== PPT1 (Uncharacterized protein) in Cavia porcellus ==

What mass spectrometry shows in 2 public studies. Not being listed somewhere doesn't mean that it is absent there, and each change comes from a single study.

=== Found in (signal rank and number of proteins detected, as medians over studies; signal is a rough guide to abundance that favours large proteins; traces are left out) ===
- choroid | rank 840 of 6700 (1 study)
- retina | rank 1100 of 6600 (1 study)
- cochlea | rank 660 of 1300 (1 study)
- sclera | rank 1700 of 6100 (1 study)